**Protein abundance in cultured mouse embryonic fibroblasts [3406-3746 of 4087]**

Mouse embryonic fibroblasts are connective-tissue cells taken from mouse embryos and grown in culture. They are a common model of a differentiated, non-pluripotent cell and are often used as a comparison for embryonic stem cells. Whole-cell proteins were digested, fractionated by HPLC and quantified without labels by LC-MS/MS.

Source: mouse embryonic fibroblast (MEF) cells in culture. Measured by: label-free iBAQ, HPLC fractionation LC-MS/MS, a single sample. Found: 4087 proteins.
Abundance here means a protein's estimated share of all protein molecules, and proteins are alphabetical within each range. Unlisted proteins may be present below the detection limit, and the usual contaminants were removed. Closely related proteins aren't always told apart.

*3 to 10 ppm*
Aco1 (Cytoplasmic aconitate hydratase); Agpat3 (1-acyl-sn-glycerol-3-phosphate acyltransferase gamma); Ahctf1 (Protein ELYS); Akr1b7 (Aldo-keto reductase family 1 member B7); Aldh5a1 (Succinate-semialdehyde dehydrogenase, mitochondrial); Alg9 (Alpha-1,2-mannosyltransferase ALG9); Anapc1 (Anaphase-promoting complex subunit 1); Aoc3 (Amine oxidase [copper-containing] 3); Apbb1ip (Amyloid beta A4 precursor protein-binding family B member 1-interacting protein).
Arhgef17 (Rho guanine nucleotide exchange factor 17); Arid1a (AT-rich interactive domain-containing protein 1A); Arsb (Arylsulfatase B); Atpaf2 (ATP synthase mitochondrial F1 complex assembly factor 2); Atrx (Transcriptional regulator ATRX); Bad (Bcl2-associated agonist of cell death); Bccip (BRCA2 and CDKN1A-interacting protein); Becn1 (Beclin-1); Bmp2k (BMP-2-inducible protein kinase).
Brd2 (Bromodomain-containing protein 2); Ccnb1 (G2/mitotic-specific cyclin-B1); Cd2bp2 (CD2 antigen cytoplasmic tail-binding protein 2); Celf2 (CUGBP Elav-like family member 2); Cep55 (Centrosomal protein of 55 kDa); Chsy1 (Chondroitin sulfate synthase 1); Clasp1 (CLIP-associating protein 1); Clpb (Mitochondrial disaggregase); Cluh (Clustered mitochondria protein homolog).
Cog7 (Conserved oligomeric Golgi complex subunit 7); Cpsf2 (Cleavage and polyadenylation specificity factor subunit 2); Crlf3 (Cytokine receptor-like factor 3); Crocc (Rootletin); Cul5 (Cullin-5); D2hgdh (D-2-hydroxyglutarate dehydrogenase, mitochondrial); Dapk1 (Death-associated protein kinase 1); Dcun1d1 (DCN1-like protein 1); Dnajc7 (DnaJ homolog subfamily C member 7).
Ehbp1l1 (EH domain-binding protein 1-like protein 1); Eif2b5 (Translation initiation factor eIF2B subunit epsilon); Eif2s3y (Eukaryotic translation initiation factor 2 subunit 3, Y-linked); Eif4enif1 (Eukaryotic translation initiation factor 4E transporter); Eloa (Elongin-A); Ephx2 (Bifunctional epoxide hydrolase 2); Fam3a (Protein FAM3A); Fbxw11 (F-box/WD repeat-containing protein 11); Fbxw8 (F-box/WD repeat-containing protein 8).
Fhod1 (FH1/FH2 domain-containing protein 1); Fnbp1l (Formin-binding protein 1-like); Gak (Cyclin-G-associated kinase); Gap43 (Neuromodulin); Gdap2 (Ganglioside-induced differentiation-associated protein 2); Gemin5 (Gem-associated protein 5); Git1 (ARF GTPase-activating protein GIT1); Glce (D-glucuronyl C5-epimerase); Gnl2 (Nucleolar GTP-binding protein 2).
Gpr107 (Protein GPR107); Grwd1 (Glutamate-rich WD repeat-containing protein 1); Hdgfl2 (Hepatoma-derived growth factor-related protein 2); Hdhd2 (Haloacid dehalogenase-like hydrolase domain-containing protein 2); Hpdl (4-hydroxyphenylpyruvate dioxygenase-like protein); Hspa1l (Heat shock 70 kDa protein 1-like); Ikbkg (NF-kappa-B essential modulator); Il1r1 (Interleukin-1 receptor type 1); Ints7 (Integrator complex subunit 7).
Irf2bpl (Probable E3 ubiquitin-protein ligase IRF2BPL); Isyna1 (Inositol-3-phosphate synthase 1); Keap1 (Kelch-like ECH-associated protein 1); Lamb2 (Laminin subunit beta-2); Lig1 (DNA ligase 1); Lims2 (LIM and senescent cell antigen-like-containing domain protein 2); Lrba (Lipopolysaccharide-responsive and beige-like anchor protein); Mad2l1 (Mitotic spindle assembly checkpoint protein MAD2A); Malsu1 (Mitochondrial assembly of ribosomal large subunit protein 1).
Man1a1 (Mannosyl-oligosaccharide 1,2-alpha-mannosidase IA); Man2b1 (Lysosomal alpha-mannosidase); Mark3 (MAP/microtubule affinity-regulating kinase 3); Mgmt (Methylated-DNA--protein-cysteine methyltransferase); Mrps11 (Small ribosomal subunit protein uS11m); Myorg (Myogenesis-regulating glycosidase); Nagpa (N-acetylglucosamine-1-phosphodiester alpha-N-acetylglucosaminidase); Nectin1 (Nectin-1); Nmt2 (Glycylpeptide N-tetradecanoyltransferase 2).
Nubpl (Iron-sulfur cluster transfer protein NUBPL); Nudt4 (Diphosphoinositol polyphosphate phosphohydrolase 2); Numb (Protein numb homolog); Nup188 (Nucleoporin NUP188); Orc3 (Origin recognition complex subunit 3); Otud4 (OTU domain-containing protein 4); P10404 (MLV-related proviral Env polyprotein); Peds1 (Plasmanylethanolamine desaturase 1); Phf11 (PHD finger protein 11).
Phf6 (PHD finger protein 6); Pi4k2b (Phosphatidylinositol 4-kinase type 2-beta); Pih1d1 (PIH1 domain-containing protein 1); Pik3c2g (Phosphatidylinositol 3-kinase C2 domain-containing subunit gamma); Pisd (Phosphatidylserine decarboxylase proenzyme, mitochondrial); Piwil2 (Piwi-like protein 2); Pmvk (Phosphomevalonate kinase); Pogz (Pogo transposable element with ZNF domain); Polb (DNA polymerase beta).
Polr2a (DNA-directed RNA polymerase II subunit RPB1); Ppp1r21 (Protein phosphatase 1 regulatory subunit 21); Ppp1r9b (Neurabin-2); Ppp2r5e (Serine/threonine-protein phosphatase 2A 56 kDa regulatory subunit epsilon isoform); Ppp4r3a (Serine/threonine-protein phosphatase 4 regulatory subunit 3A); Prc1 (Protein regulator of cytokinesis 1); Prune1 (Exopolyphosphatase PRUNE1); Pwp2 (Periodic tryptophan protein 2 homolog); Qrsl1 (Glutamyl-tRNA(Gln) amidotransferase subunit A, mitochondrial).
Rab3d (Ras-related protein Rab-3D); Rabgap1 (Rab GTPase-activating protein 1); Rad50 (DNA repair protein RAD50); Rbm47 (RNA-binding protein 47); Rbpj (Recombining binding protein suppressor of hairless); Rbsn (Rabenosyn-5); Rfc1 (Replication factor C subunit 1); Ric8a (Chaperone Ric-8A); Rmdn1 (Regulator of microtubule dynamics protein 1).
Ror2 (Tyrosine-protein kinase transmembrane receptor ROR2); Rpf1 (Ribosome production factor 1); Rps6ka1 (Ribosomal protein S6 kinase alpha-1); Sae1 (SUMO-activating enzyme subunit 1); Samd9l (Sterile alpha motif domain-containing protein 9-like); Saraf (Store-operated calcium entry-associated regulatory factor); Sart3 (Spliceosome associated factor 3, U4/U6 recycling protein); Scarb1 (Scavenger receptor class B member 1); Scyl2 (SCY1-like protein 2).
Sdad1 (Protein SDA1 homolog); Septin1 (Septin-1); Setd3 (Actin-histidine N-methyltransferase); Slc23a2 (Solute carrier family 23 member 2); Slc25a17 (Peroxisomal membrane protein PMP34); Slc30a5 (Proton-coupled zinc antiporter SLC30A5); Slc4a7 (Sodium bicarbonate cotransporter 3); Slit3 (Slit homolog 3 protein); Slk (STE20-like serine/threonine-protein kinase).
Smchd1 (Structural maintenance of chromosomes flexible hinge domain-containing protein 1); Snap29 (Synaptosomal-associated protein 29); Steep1 (STING ER exit protein); Stk10 (Serine/threonine-protein kinase 10); Ston1 (Stonin-1); Stx17 (Syntaxin-17); Suox (Sulfite oxidase, mitochondrial); Swap70 (Switch-associated protein 70); Sympk (Symplekin).
Tacc1 (Transforming acidic coiled-coil-containing protein 1); Tacc3 (Transforming acidic coiled-coil-containing protein 3); Thoc2 (THO complex subunit 2); Tma16 (Translation machinery-associated protein 16); Tnpo2 (Transportin-2); Trim3 (Tripartite motif-containing protein 3); Trpv2 (Transient receptor potential cation channel subfamily V member 2); Tst (Thiosulfate sulfurtransferase); Tulp3 (Tubby-related protein 3).
Ubap1 (Ubiquitin-associated protein 1); Ube2c (Ubiquitin-conjugating enzyme E2 C); Ube4a (Ubiquitin conjugation factor E4 A); Ube4b (Ubiquitin conjugation factor E4 B); Usp19 (Ubiquitin carboxyl-terminal hydrolase 19); Usp47 (Ubiquitin carboxyl-terminal hydrolase 47); Utp4 (U3 small nucleolar RNA-associated protein 4 homolog); Vps33a (Vacuolar protein sorting-associated protein 33A); Wdr75 (WD repeat-containing protein 75).
Wdr89 (WD repeat-containing protein 89); Zc2hc1a (Zinc finger C2HC domain-containing protein 1A); Zc3h14 (Zinc finger CCCH domain-containing protein 14); Znf148 (Zinc finger protein 148); Znf281 (Zinc finger protein 281).

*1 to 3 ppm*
Abcf3 (ATP-binding cassette sub-family F member 3); Abhd17b (Alpha/beta hydrolase domain-containing protein 17B); Acad11 (Acyl-CoA dehydrogenase family member 11); Adck5 (Uncharacterized aarF domain-containing protein kinase 5); Add3 (Gamma-adducin); Alkbh5 (RNA demethylase ALKBH5); Amn (Protein amnionless); Anapc2 (Anaphase-promoting complex subunit 2); Angel2 (Protein angel homolog 2); Ankle2 (Ankyrin repeat and LEM domain-containing protein 2); Arfgef2 (Brefeldin A-inhibited guanine nucleotide-exchange protein 2); Arhgef25 (Rho guanine nucleotide exchange factor 25); Armcx2 (Armadillo repeat-containing X-linked protein 2); Ascc3 (Activating signal cointegrator 1 complex subunit 3); Ash2l (Set1/Ash2 histone methyltransferase complex subunit ASH2); Camlg (Guided entry of tail-anchored proteins factor CAMLG); Cc2d1a (Coiled-coil and C2 domain-containing protein 1A); Ccdc43 (Coiled-coil domain-containing protein 43); Ccdc6 (Coiled-coil domain-containing protein 6); Ccny (Cyclin-Y); Cdh3 (Cadherin-3); Cdk12 (Cyclin-dependent kinase 12); Cep170 (Centrosomal protein of 170 kDa).
Chpf (Chondroitin sulfate synthase 2); Clasp2 (CLIP-associating protein 2); Clcn3 (H(+)/Cl(-) exchange transporter 3); Cln5 (Bis(monoacylglycero)phosphate synthase CLN5); Cln8 (Protein CLN8); Cmtr1 (Cap-specific mRNA (nucleoside-2'-O-)-methyltransferase 1); Cnp (2',3'-cyclic-nucleotide 3'-phosphodiesterase); Cog4 (Conserved oligomeric Golgi complex subunit 4); Col18a1 (Collagen alpha-1(XVIII) chain); Coq10b (Coenzyme Q-binding protein COQ10 homolog B, mitochondrial); Ctps2 (CTP synthase 2); Ctr9 (RNA polymerase-associated protein CTR9 homolog); Cul7 (Cullin-7); Dazl (Deleted in azoospermia-like); Dcaf13 (DDB1- and CUL4-associated factor 13); Dcaf8 (DDB1- and CUL4-associated factor 8); Ddx51 (ATP-dependent RNA helicase DDX51); Dido1 (Death-inducer obliterator 1); Dock6 (Dedicator of cytokinesis protein 6); Dpp3 (Dipeptidyl peptidase 3); Dvl2 (Segment polarity protein dishevelled homolog DVL-2); Ebf1 (Transcription factor COE1); Efr3a (Protein EFR3 homolog A).
Eif2b1 (Translation initiation factor eIF2B subunit alpha); Eif4g3 (Eukaryotic translation initiation factor 4 gamma 3); Elp2 (Elongator complex protein 2); Epb41l1 (Band 4.1-like protein 1); Eras (GTPase ERas); Fam114a2 (Protein FAM114A2); Fam91a1 (Protein FAM91A1); Fbh1 (F-box DNA helicase 1); Fkbp5 (Peptidyl-prolyl cis-trans isomerase FKBP5); Fpgs (Folylpolyglutamate synthase, mitochondrial); Fut8 (Alpha-(1,6)-fucosyltransferase); Gde1 (Glycerophosphodiester phosphodiesterase 1); Gnao1 (Guanine nucleotide-binding protein G(o) subunit alpha); Golph3l (Golgi phosphoprotein 3-like); Got1 (Aspartate aminotransferase, cytoplasmic); Gstz1 (Maleylacetoacetate isomerase); Gtpbp8 (GTP-binding protein 8); Hax1 (HCLS1-associated protein X-1); Hs6st2 (Heparan-sulfate 6-O-sulfotransferase 2); Hspbp1 (Hsp70-binding protein 1); Ifrd1 (Interferon-related developmental regulator 1); Igf1r (Insulin-like growth factor 1 receptor); Ints12 (Integrator complex subunit 12).
Ints9 (Integrator complex subunit 9); Kri1 (Protein KRI1 homolog); Lama4 (Laminin subunit alpha-4); Llgl2 (LLGL scribble cell polarity complex component 2); LRWD1 (Leucine-rich repeat and WD repeat-containing protein 1); Ltn1 (E3 ubiquitin-protein ligase listerin); Map4k3 (Mitogen-activated protein kinase kinase kinase kinase 3); Melk (Maternal embryonic leucine zipper kinase); Mki67 (Proliferation marker protein Ki-67); Mmaa (Methylmalonic aciduria type A homolog, mitochondrial); Mms19 (MMS19 nucleotide excision repair protein homolog); Morc3 (MORC family CW-type zinc finger protein 3); Mpp7 (MAGUK p55 subfamily member 7); Mrpl32 (Large ribosomal subunit protein bL32m); Msh6 (DNA mismatch repair protein Msh6); Mtif3 (Translation initiation factor IF-3, mitochondrial); Mtor (Serine/threonine-protein kinase mTOR); Mtpap (Poly(A) RNA polymerase, mitochondrial); Mttp (Microsomal triglyceride transfer protein large subunit); Naa40 (N-alpha-acetyltransferase 40); Nek9 (Serine/threonine-protein kinase Nek9); Ngrn (Neugrin); Nkap (NF-kappa-B-activating protein).
Noc4l (Nucleolar complex protein 4 homolog); Noct (Nocturnin); Nol11 (Nucleolar protein 11); Notch2 (Neurogenic locus notch homolog protein 2); Nt5c3b (7-methylguanosine phosphate-specific 5'-nucleotidase); Nudcd1 (NudC domain-containing protein 1); Obsl1 (Obscurin-like protein 1); Oma1 (Metalloendopeptidase OMA1, mitochondrial); Osbp (Oxysterol-binding protein 1); Otud6a (OTU domain-containing protein 6A); Pafah2 (Platelet-activating factor acetylhydrolase 2, cytoplasmic); Pals2 (Protein PALS2); Pard3 (Partitioning defective 3 homolog); Parn (Poly(A)-specific ribonuclease PARN); Pbrm1 (Protein polybromo-1); Pcid2 (PCI domain-containing protein 2); Pdss2 (All trans-polyprenyl-diphosphate synthase PDSS2); Pdzd8 (PDZ domain-containing protein 8); Peak1 (Inactive tyrosine-protein kinase PEAK1); Pex13 (Peroxisomal membrane protein PEX13); Pgap1 (GPI inositol-deacylase); Pola1 (DNA polymerase alpha catalytic subunit); Pole2 (DNA polymerase epsilon subunit 2).
Ppfia2 (Liprin-alpha-2); Ppp3ca (Protein phosphatase 3 catalytic subunit alpha); Ppp4r1 (Serine/threonine-protein phosphatase 4 regulatory subunit 1); Prkg1 (cGMP-dependent protein kinase 1); Prpsap2 (Phosphoribosyl pyrophosphate synthase-associated protein 2); Prxl2b (Prostamide/prostaglandin F synthase); Qsox2 (Sulfhydryl oxidase 2); Racgap1 (Rac GTPase-activating protein 1); Rbbp5 (Retinoblastoma-binding protein 5); Rbm27 (RNA-binding protein 27); Rnf20 (E3 ubiquitin-protein ligase BRE1A); RO60 (RNA-binding protein Ro60); Rrp1b (Ribosomal RNA processing protein 1 homolog B); Safb2 (Scaffold attachment factor B2); Samd4a (Protein Smaug homolog 1); Slc25a31 (ADP/ATP translocase 4); Slc27a1 (Long-chain fatty acid transport protein 1); Slc39a10 (Zinc transporter ZIP10); Smpd1 (Sphingomyelin phosphodiesterase); Sorcs2 (VPS10 domain-containing receptor SorCS2); Spc24 (Kinetochore protein Spc24); Srebf2 (Sterol regulatory element-binding protein 2); Stag1 (Cohesin subunit SA-1).
Steap4 (Metalloreductase STEAP4); Stk3 (Serine/threonine-protein kinase 3); Stx16 (Syntaxin-16); Supt6h (Transcription elongation factor SPT6); Taf5 (Transcription initiation factor TFIID subunit 5); Talpid3 (Protein TALPID3); Tarbp2 (RISC-loading complex subunit TARBP2); Tax1bp1 (Tax1-binding protein 1 homolog); Tbc1d15 (TBC1 domain family member 15); Tbk1 (Serine/threonine-protein kinase TBK1); Tbl1xr1 (F-box-like/WD repeat-containing protein TBL1XR1); Tfdp1 (Transcription factor Dp-1); Tjap1 (Tight junction-associated protein 1); Tjp2 (Tight junction protein 2); Tmem209 (Transmembrane protein 209); Tmf1 (TATA element modulatory factor); Tpst1 (Protein-tyrosine sulfotransferase 1); Trmu (Mitochondrial tRNA-specific 2-thiouridylase 1); Tyms (Thymidylate synthase); Tyw1 (S-adenosyl-L-methionine-dependent tRNA 4-demethylwyosine synthase TYW1); Ube3a (Ubiquitin-protein ligase E3A); Ubxn7 (UBX domain-containing protein 7); Uhrf1 (E3 ubiquitin-protein ligase UHRF1).
Usp16 (Ubiquitin carboxyl-terminal hydrolase 16); Usp33 (Ubiquitin carboxyl-terminal hydrolase 33); Vps11 (Vacuolar protein sorting-associated protein 11 homolog); Vps13c (Intermembrane lipid transfer protein VPS13C); Vps41 (Vacuolar protein sorting-associated protein 41 homolog); Vrk2 (Serine/threonine-protein kinase VRK2); Wapl (Wings apart-like protein homolog); Wdr11 (WD repeat-containing protein 11); Wnk1 (Serine/threonine-protein kinase WNK1); Xdh (Xanthine dehydrogenase/oxidase); Xrn1 (5'-3' exoribonuclease 1); Zdhhc17 (Palmitoyltransferase ZDHHC17); Znf598 (E3 ubiquitin-protein ligase ZNF598).